# TG 17:0_18:1_22:5

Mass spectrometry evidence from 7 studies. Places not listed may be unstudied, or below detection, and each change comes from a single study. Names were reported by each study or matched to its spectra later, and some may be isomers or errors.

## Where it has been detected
- liver (Mus musculus) — 3 studies
- whole body (Haemonchus contortus) — 1 study
- brown adipose tissue (Mus musculus) — 1 study
- blood plasma (Mus musculus) — 1 study
- liver tumor (Mus musculus) — 1 study

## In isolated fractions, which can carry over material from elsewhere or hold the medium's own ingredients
- heart, mitochondria (Mus musculus) — 1 study

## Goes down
- plasma of wild male Mozambique tilapia; pansteatitis-affected vs healthy, in males: 1.5x (n=13)